**UVRAG – UV radiation resistance-associated gene protein in Homo sapiens [Q9P2Y5]**

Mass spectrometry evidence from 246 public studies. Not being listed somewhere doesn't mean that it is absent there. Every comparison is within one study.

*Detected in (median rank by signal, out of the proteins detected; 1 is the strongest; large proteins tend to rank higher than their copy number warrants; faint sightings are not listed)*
OV81.2 cells: rank 640 of 7200 (1 study)
pelvis bone marrow: rank 740 of 5500 (1 study)
limbal epithelial stem cells: rank 700 of 4100 (1 study)
NCI-H2030 cells: rank 890 of 6200 (1 study)
SEM cells: rank 1100 of 8100 (1 study)
LS174T cells: rank 1000 of 6000 (1 study)
vertebra: rank 1000 of 5700 (1 study)
LPS141 cells: rank 1100 of 6600 (1 study)
pancreatic cancer cells: rank 1200 of 7000 (2 studies, 770 to 1700)
thoracic aorta: rank 1200 of 6800 (1 study)
pelvis: rank 1100 of 5400 (1 study)
cholangiocytes: rank 1300 of 7500 (1 study)
PEO1 cells: rank 1300 of 6300 (1 study)
vertebra bone marrow: rank 1300 of 5400 (1 study)
Flp-In 293 cells: rank 1800 of 7700 (1 study)
PSN1 cells: rank 2000 of 8900 (1 study)
skull bone marrow: rank 1600 of 4300 (1 study)
OV231 cells: rank 2100 of 7200 (1 study)
lung microvascular endothelial cells: rank 1800 of 4600 (1 study)
skull: rank 1700 of 4200 (2 studies, 1500 to 1800)
intestinal organoid monolayers (Homo sapiens with microbial community): rank 2100 of 6300 (1 study)
D283 Med cells: rank 2700 of 9600 (1 study)
cerebral cortex: rank 2200 of 6100 (2 studies, 460 to 4000)
skin: rank 1800 of 4100 (2 studies, 1600 to 2100)
iPSC-derived astrocytes: rank 2400 of 6900 (2 studies, 2000 to 2700)
JJN-3 cells: rank 2600 of 8400 (1 study)
RC-K8 cells: rank 2600 of 7800 (1 study)
intestinal organoid monolayers: rank 2300 of 6300 (1 study)
umbilical vein endothelial cells: rank 2200 of 5900 (3 studies, 1900 to 3700)
temporal cortex: rank 2200 of 5300 (1 study)
Ramos cells: rank 2400 of 6700 (2 studies, 2300 to 2600)
anus: rank 1500 of 2600 (1 study)
Merkel cell carcinoma xenograft tumor (Homo sapiens with Mus musculus): rank 3100 of 11000 (1 study)
melanoma: rank 2700 of 7400 (2 studies, 1500 to 3900)
synovial membrane: rank 2600 of 7000 (1 study)
OPM-2 cells: rank 2900 of 8100 (1 study)
OCI-Ly1 cells: rank 2900 of 7900 (1 study)
IMR-90 cells: rank 2800 of 7500 (1 study)
NCI-H929 cells: rank 3000 of 8500 (1 study)
LGG275 astrocytoma cells: rank 2400 of 5300 (1 study)
THP-1 macrophages (Homo sapiens with Vaccinia virus): rank 2800 of 7200 (1 study)
prefrontal cortex: rank 3100 of 8500 (1 study)
iPSC-derived dopaminergic neurons: rank 3200 of 8800 (1 study)
fibroblasts (Homo sapiens with Human betaherpesvirus 5): rank 2800 of 6900 (1 study)
dermal microvascular endothelial cells: rank 2800 of 6500 (1 study)
MCF7 and T47D cells: rank 3000 of 7400 (1 study)
CD34+ hematopoietic stem/progenitor cells: rank 3000 of 7000 (1 study)
SK-MEL-2 cells: rank 2900 of 6600 (1 study)
LP-1 cells: rank 3300 of 8100 (1 study)
osteoblasts: rank 3100 of 7100 (1 study)
motor cortex: rank 2100 of 3000 (1 study)
cultured adipocytes: rank 2900 of 6000 (1 study)
Hs 578T cells: rank 2800 of 5500 (1 study)
MM.1S cells: rank 3200 of 6800 (5 studies, 2700 to 4200)
NALM-6 cells: rank 3500 of 8100 (1 study)
HEK293 Flp-In cells: rank 3600 of 8400 (1 study)
monocyte-derived mature dendritic cells: rank 2500 of 3800 (1 study)
SW620 cells: rank 3400 of 7200 (2 studies, 2600 to 4200)
SUM159PT cells: rank 3300 of 6800 (2 studies, 2900 to 3800)
cardiac endothelial cells: rank 3700 of 8400 (1 study)
blood outgrowth endothelial cells: rank 3700 of 8300 (1 study)
fibroblasts: rank 3400 of 6800 (1 study)
PANC-1 cells: rank 3500 of 7500 (2 studies, 1600 to 5500)
mesangial cells: rank 3400 of 6800 (1 study)
THP-1 macrophages: rank 3300 of 6300 (2 studies, 2900 to 3800)
liver sinusoidal endothelial cells: rank 3500 of 6800 (1 study)
PC-3 cells: rank 3700 of 7600 (3 studies, 1400 to 4800)
OVCAR-3 cells: rank 4000 of 8700 (2 studies, 2100 to 5900)
lung endothelial cells: rank 4000 of 8500 (1 study)
bone marrow plasma cells: rank 3300 of 5900 (1 study)
HL-60 cells: rank 3200 of 5600 (2 studies, 3000 to 3500)
bone marrow mesenchymal stem cells: rank 3600 of 7100 (1 study)
JeKo-1 cells: rank 3200 of 5500 (1 study)
giant cell tumor of bone cells: rank 3600 of 7000 (1 study)
osteosarcoma cells: rank 3600 of 7100 (1 study)
brain endothelial cells: rank 4000 of 8500 (1 study)
T cells: rank 2800 of 4000 (1 study)
kidney endothelial cells: rank 4000 of 8500 (1 study)
white matter: rank 3700 of 6900 (1 study)
iPSC-derived retinal pigment epithelium: rank 3800 of 7600 (1 study)
Jurkat cells: rank 3900 of 7700 (5 studies, 490 to 5500)
liver endothelial cells: rank 4100 of 8400 (1 study)
aortic endothelial cells: rank 4100 of 8600 (1 study)
WM239A cells: rank 3800 of 7200 (1 study)
peripheral blood mononuclear cells: rank 3500 of 5900 (3 studies, 1900 to 3900)
MV4-11 cells: rank 3800 of 7000 (4 studies, 2500 to 4800)
hippocampus: rank 3200 of 4800 (1 study)
Kasumi-1 cells: rank 3100 of 4500 (1 study)
pleura: rank 3400 of 5500 (1 study)
KCNR cells: rank 4300 of 8700 (1 study)
SW1990 cells: rank 3900 of 7000 (1 study)
mesenchymal stem cells: rank 3900 of 6900 (2 studies, 3600 to 4200)
1321N1 cells: rank 4900 of 11000 (1 study)
MAST109 cells: rank 4400 of 8700 (1 study)
placenta barrier model: rank 3900 of 7000 (1 study)
MOLT-4 cells: rank 3700 of 6100 (1 study)
HMy2.C1R cells: rank 4200 of 7700 (1 study)
HEK293 cells: rank 4100 of 7500 (11 studies, middle half 3700 to 5300)
A375 cells: rank 4300 of 8000 (4 studies, 4100 to 4600)
HUVEC: rank 4200 of 7500 (4 studies, 3700 to 4400)
MEG-01 cells: rank 4100 of 7300 (2 studies, 3900 to 4300)
skin tumor: rank 3900 of 6500 (1 study)
adrenal gland: rank 4000 of 6900 (2 studies, 3300 to 4800)
cultured cancer cells: rank 4400 of 8300 (1 study)
monocyte-derived macrophages: rank 3700 of 5700 (1 study)
THP-1 cells: rank 3800 of 6200 (6 studies, 1600 to 4300)
MIA PaCa-2 cells: rank 4100 of 7000 (3 studies, 3100 to 5100)
U937 cells: rank 4100 of 6800 (2 studies, 3900 to 4300)
foreskin fibroblasts: rank 4200 of 7200 (1 study)
head and neck squamous cell carcinoma tumor: rank 4700 of 9200 (1 study)
K562 cells: rank 4100 of 6900 (11 studies, middle half 3600 to 4500)
U1 cells (Homo sapiens with Human immunodeficiency virus 1): rank 3900 of 6400 (1 study)
MDA-MB-231 cells: rank 4500 of 8500 (6 studies, 3200 to 6100)
TEX cells: rank 4100 of 6800 (1 study)
heart left ventricle: rank 4100 of 6800 (2 studies, 3300 to 4800)
midbrain organoids: rank 3900 of 6300 (1 study)
iPSC-derived microglia: rank 4100 of 6700 (2 studies, 3400 to 4800)
A549 cells (Homo sapiens with Simian adenovirus Y25 with Severe acute respiratory syndrome coronavirus 2): rank 4000 of 6400 (1 study)
HT-29 cells: rank 4800 of 9100 (3 studies, 3000 to 5600)
kidney cortex: rank 4000 of 6200 (1 study)
HAP1 cells: rank 4400 of 7400 (6 studies, 1200 to 4800)
NCI-H660 cells: rank 5000 of 9500 (1 study)
ME-1 cells: rank 3900 of 5800 (1 study)
A549 cells (Homo sapiens with Influenza A virus): rank 4800 of 8800 (2 studies, 4500 to 5100)
leukemic stem/progenitor cells: rank 4500 of 7800 (1 study)
LS1034 cells: rank 4600 of 7900 (1 study)
colon goblet cells: rank 4300 of 6800 (1 study)
lung: rank 4700 of 8300 (2 studies, 4000 to 5500)
A549-ACE2 cells (Homo sapiens with Severe acute respiratory syndrome coronavirus 2): rank 4200 of 6300 (1 study)
endothelial colony forming cells: rank 4800 of 8300 (1 study)
germinal vesicle oocytes: rank 4100 of 6000 (1 study)
A549-ACE2 cells: rank 4200 of 6300 (1 study)
T-ALL cells: rank 4600 of 7500 (1 study)
SK-MEL-28 cells: rank 5500 of 11000 (1 study)
Huh7 cells: rank 5200 of 9500 (2 studies, 4700 to 5700)
pancreatic tumor: rank 4900 of 8200 (2 studies, 4700 to 5000)
HEK293T cells: rank 4800 of 8000 (8 studies, middle half 2800 to 5500)
Mast97 cells: rank 5000 of 8700 (1 study)
kidney tubular epithelial cells: rank 5200 of 9200 (1 study)
GP2d cells: rank 4400 of 6700 (1 study)
H460 cells: rank 4400 of 6500 (1 study)
pericytes: rank 4400 of 6500 (1 study)
colon organoids: rank 4700 of 7500 (1 study)
SW1463 cells: rank 5100 of 8600 (1 study)
colorectal cancer organoids: rank 4400 of 6400 (1 study)
HepG2 cells: rank 4700 of 7200 (5 studies, 1500 to 5600)
patient-derived tumoroids: rank 4500 of 6600 (1 study)
A549-hACE2 cells: rank 4500 of 6700 (1 study)
SW480 cells: rank 4900 of 7900 (3 studies, 3600 to 5600)
microglia: rank 4700 of 7200 (1 study)
brain: rank 4400 of 6300 (1 study)
T-REx-293 cells: rank 5200 of 8900 (1 study)
LNCaP cells: rank 4900 of 7700 (2 studies, 4200 to 5600)
MCF7 cells: rank 4900 of 7800 (5 studies, 2800 to 6000)
SK-N-BE(2) cells: rank 4800 of 7600 (1 study)
1BR3-hTERT cells: rank 4800 of 7400 (1 study)
lymphoma cell lines: rank 5300 of 9100 (1 study)
A549-hACE2 cells (Homo sapiens with Severe acute respiratory syndrome coronavirus 2): rank 4600 of 6700 (1 study)
EBC-1 cells: rank 4700 of 7100 (1 study)
pericytes (Homo sapiens with Human immunodeficiency virus 1 with Severe acute respiratory syndrome coronavirus 2): rank 4500 of 6500 (1 study)
pericytes (Homo sapiens with Severe acute respiratory syndrome coronavirus 2): rank 4500 of 6500 (1 study)
glioblastoma cells: rank 5300 of 8700 (2 studies, 4400 to 6100)
AML cells: rank 4600 of 6600 (1 study)
H441 cells: rank 5000 of 7700 (2 studies, 4900 to 5100)
Calu-3 cells (Homo sapiens with Severe acute respiratory syndrome coronavirus 2): rank 4900 of 7500 (2 studies)
SH-SY5Y cells: rank 5500 of 9400 (5 studies, 5000 to 6400)
transplanted colon organoids: rank 4700 of 6700 (1 study)
QBI-293 cells: rank 4800 of 7000 (1 study)
cancer cell lines: rank 5000 of 7300 (1 study)
MDA-MB-468 cells: rank 6100 of 11000 (1 study)
A549 cells: rank 5300 of 8400 (4 studies, 4000 to 6300)
fibroblasts (Homo sapiens with Murine respirovirus): rank 5000 of 7300 (1 study)
cerebral organoids: rank 5200 of 7700 (2 studies, 5100 to 5200)
induced neurons: rank 5400 of 8100 (2 studies, 4300 to 6500)
HCT116 cells: rank 6100 of 9900 (2 studies, 5500 to 6600)
BT-20 cells: rank 5500 of 8100 (1 study)
ARPE-19 cells: rank 5600 of 8300 (1 study)
MEL202 R625G-DEG cells: rank 5500 of 7900 (1 study)
embryoid bodies: rank 6100 of 9500 (1 study)
TT cells: rank 5700 of 8100 (1 study)
medulloblastoma: rank 5700 of 8200 (1 study)
medulloblastoma tumor: rank 5800 of 8300 (1 study)
ovarian tumor: rank 6100 of 8900 (1 study)
LS180 cells: rank 7300 of 11000 (1 study)

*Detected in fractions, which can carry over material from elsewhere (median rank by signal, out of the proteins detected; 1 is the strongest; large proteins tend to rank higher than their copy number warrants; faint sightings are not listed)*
K562 cells, lysosomes: rank 720 of 3700 (1 study)
LS1034 cells, culture medium: rank 1600 of 5700 (1 study)

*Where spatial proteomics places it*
cytosol, including cytoskeleton: HCC827 cells, NCI-H322 cells
cytosol: NCI-H727 cells
60S ribosome: U2OS cells
lysosome: HEK293 cells

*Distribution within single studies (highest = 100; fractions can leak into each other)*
HT-29 cells 100, induced pluripotent stem cells 26, RKO cells 17
Jurkat cells 100, HEK293T cells 57, CAL-33 cells 49, SK-N-AS cells 45
SNU-182 cells 100, SNU-387 cells 35, Huh7 cells 28, HLF cells 23, down to HuH-1 cells 8
SNU-182 cells 100, PH5CH-LTm cells 37, SNU-387 cells 34, PH5CM-LTb1 cells 31, down to HuH-1 cells 8

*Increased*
osteogenic induction for 14 days vs growth medium (day 0), mock control cells, in human ASC/TERT1 adipose-derived mesenchymal stem cells carrying an empty vector: 1.6-fold (n=3)
cortical organoids (IDMA medium) vs undifferentiated iPSCs, in 10-week cortical organoids differentiated from human induced pluripotent stem cells vs human induced pluripotent stem cells (UCLiOO017-A-1 line): quantified only in IDMA organoid (n=3)
cortical organoids (BrainPhys medium) vs undifferentiated iPSCs, in 10-week cortical organoids differentiated from human induced pluripotent stem cells vs human induced pluripotent stem cells (UCLiOO017-A-1 line): quantified only in BrainPhys organoid (n=3)
day 1 vs day 0 of neuronal differentiation, in H9 human embryonic stem cells differentiating into induced neurons by NGN2 induction: 1.5-fold (n=2)
day 2 vs day 0 of neuronal differentiation, in H9 human embryonic stem cells differentiating into induced neurons by NGN2 induction: 1.8-fold (n=2)
day 4 vs day 0 of neuronal differentiation, in H9 human embryonic stem cells differentiating into induced neurons by NGN2 induction: 2-fold (n=2)
day 6 vs day 0 of neuronal differentiation, in H9 human embryonic stem cells differentiating into induced neurons by NGN2 induction: 2.3-fold (n=2); this study has 3 more such comparisons
day 7 of neuronal induction vs undifferentiated iPSCs, in human iPSC-derived cells carrying doxycycline-inducible NGN2, cultured feeder-free: 2.8-fold (n=3)
day 14 of neuronal induction vs undifferentiated iPSCs, in human iPSC-derived cells carrying doxycycline-inducible NGN2, cultured feeder-free: 3.6-fold (n=3)
iPSC-derived endothelial cells (day 21) vs undifferentiated iPSCs, in human iPSC-derived endothelial cells vs human induced pluripotent stem cells: 3.6-fold (n=3)
day 17 of differentiation vs day 0, in human induced pluripotent stem cells differentiated into keratinocytes in culture: 3.2-fold (n=5)
hepatocellular carcinoma tumor vs adjacent non-tumor tissue, in liver tissue from patients with hepatocellular carcinoma: 2-fold (n=124)
co-culture with neural progenitor cells vs spheroids alone, in human MCF-7 breast cancer cells FACS-sorted from 3D spheroids: 1.4-fold (n=4)
differentiated vs undifferentiated, wild type, in human SH-SY5Y neuroblastoma cells: 3-fold (n=3)
SW620 vs SW480 cells, in human SW620 colorectal adenocarcinoma cells vs human SW480 colorectal adenocarcinoma cells: 1.6-fold (n=3)

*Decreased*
22Rv1 prostate cancer cells vs benign RWPE-1 cells, both in MEM, in human 22Rv1 prostate cancer cells vs human RWPE-1 benign prostate epithelial cells: 1.9-fold (n=3)
EBV infection (2 days) vs uninfected, in primary B cells isolated from human peripheral blood and cultured: 1.3-fold (n=3)
EBV infection (4 days) vs uninfected, in primary B cells isolated from human peripheral blood and cultured: 1.8-fold (n=3)
EBV infection (7 days) vs uninfected, in primary B cells isolated from human peripheral blood and cultured: 1.8-fold (n=3)
EBV infection (14 days) vs uninfected, in primary B cells isolated from human peripheral blood and cultured: 1.6-fold (n=3)
EBV infection (28 days) vs uninfected, in primary B cells isolated from human peripheral blood and cultured: 1.6-fold (n=3)
triple-negative breast tumor vs matched adjacent non-tumor tissue, in surgically resected breast tissue from patients with triple-negative breast cancer: 2.5-fold (n=9)
MG132 vs DMSO in complete medium, in human HEK293T cells: 2.2-fold (n=4)
MLN4924 vs DMSO in complete medium, in human HEK293T cells: 1.7-fold (n=4)
MG132 vs DMSO in cysteine-free medium, in human HEK293T cells: 2.3-fold (n=4)
narciclasine (24 h) vs DMSO, in human HMC3 microglial cells: quantified only in DMSO control (n=3)
iPSC 201B7 vs parental dermal fibroblasts, in human induced pluripotent stem cells 201B7 vs human dermal fibroblasts HDF1388 in culture: 2.7-fold (n=3)
ATP6V1E1 knockdown vs non-targeting control, in lysosomes isolated by Lyso-IP from human K562 CRISPRi cells (total lysosomal extract): 1.3-fold (n=3)
10 µM TBBPA vs DMSO (8 days), in in vitro differentiated human SGBS adipocytes: 1.5-fold (n=4)
PMA-differentiated M0 macrophages vs undifferentiated THP-1 monocytes, in PMA-differentiated human THP-1 macrophages vs human THP-1 cells: 1.7-fold (n=3)
TBXT-inhibiting DARPin D4 vs control DARPin E3_5, both with non-targeting sgRNA, in human UM-Chor1 chordoma cells expressing Cas9: 1.6-fold (n=3)

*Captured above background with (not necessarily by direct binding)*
late endosome/lysosome APEX2 (LAMTOR1) vs cytosolic APEX2 (NES), in streptavidin pull-downs of APEX2-biotinylated proteins from human HEK293T cells: 2.6-fold (n=3)
673A-MA probe pull-down vs DMSO no-probe control, in streptavidin pull-downs from human cells with doxycycline-induced NRAS Q61R expression after 14 days of senescence induction: quantified only in 673A-MA probe (n=4)

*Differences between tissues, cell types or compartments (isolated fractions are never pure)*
nucleus vs cytosol, resting cells, in Homo sapiens CD4+ T cells: 2.6-fold lower (n=3)
membrane/organelle fraction vs cytosol, resting cells, in Homo sapiens CD4+ T cells: 1.6-fold lower (n=3)
HT-29 cells vs iPSCs, in Homo sapiens: 3.6-fold higher (n=3)
HUVECs vs iPSCs, in Homo sapiens: 7.6-fold higher (n=3)
liver sinusoidal endothelial cells vs hepatocytes, in Homo sapiens: 4.1-fold higher (n=3)

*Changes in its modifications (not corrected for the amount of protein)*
S482 phosphorylation (Q9P2Y5): 10% serum (10 min) vs untreated, in human ML-1 cells: 35-fold higher (n=4)
S498 phosphorylation (Q9P2Y5): 10% serum (10 min) vs untreated, in human DLD-1 cells: 1.7-fold lower (n=4)
S498 phosphorylation (Q9P2Y5): 10% serum (10 min) vs untreated, in human ML-1 cells: 1.5-fold lower (n=4)
S508 phosphorylation (Q9P2Y5): 4 days vs 0 min of differentiation, in human pluripotent stem cells differentiating into cerebral organoids: 1.6-fold higher (n=4)
S508 phosphorylation (Q9P2Y5): 8 days vs 0 min of differentiation, in human pluripotent stem cells differentiating into cerebral organoids: 2.3-fold higher (n=4)
S509 phosphorylation (Q9P2Y5): 4 days vs 0 min of differentiation, in human pluripotent stem cells differentiating into cerebral organoids: 1.4-fold higher (n=4)
S509 phosphorylation (Q9P2Y5): 8 days vs 0 min of differentiation, in human pluripotent stem cells differentiating into cerebral organoids: 2.1-fold higher (n=4)
S550 phosphorylation (Q9P2Y5): HBSS starvation (1 h) vs fed DMEM, in human A549 cells: 2.5-fold lower (n=6)
S550 phosphorylation (Q9P2Y5): 10% serum (10 min) vs untreated, in human HaCaT cells: 3.5-fold higher (n=4)
S550 phosphorylation (Q9P2Y5): vvDD-IL2 vaccinia virus infection vs mock, in human PANC-1 pancreatic carcinoma cells: 1.9-fold lower (n=4)
S571 phosphorylation (Q9P2Y5): hypoxia and glucose deprivation vs normoxia and glucose-replete, in human 5637 bladder cancer cells: quantified only in 5637 normoxia (n=3)
S571 phosphorylation (Q9P2Y5): 10% serum (10 min) vs untreated, in human cardiac myocytes (HCM) in culture: 2.6-fold higher (n=4)
S571 phosphorylation (Q9P2Y5): 10% serum (10 min) vs untreated, in human HepG2 cells: 2.6-fold higher (n=4)
S689 phosphorylation (Q9P2Y5): 30 min anti-IgM stimulation vs unstimulated, both with DMSO solvent, in human BL-2 Burkitt lymphoma cells: 1.6-fold higher (n=2)
S689 phosphorylation (Q9P2Y5): 10% serum (10 min) vs untreated, in human ML-1 cells: 2.3-fold lower (n=4)
T518 phosphorylation (Q9P2Y5): 2 µM rosiglitazone vs solvent control, in differentiated human SGBS adipocytes at day 12: 3.1-fold higher (n=4)
T518 phosphorylation (Q9P2Y5): differentiated adipocytes (solvent) vs preadipocytes, in differentiated human SGBS adipocytes at day 12 vs human SGBS preadipocytes: quantified only in solvent (n=4)
Y516 phosphorylation (Q9P2Y5): 10% serum (10 min) vs untreated, in human ML-1 cells: 11-fold lower (n=4)
Y681 tyrosine phosphorylation (Q9P2Y5): 3-IB-PP1 (120 min) vs DMSO, in human TMD8 B-cell lymphoma cells expressing analog-sensitive CSK-T266G: 1.9-fold lower (n=2)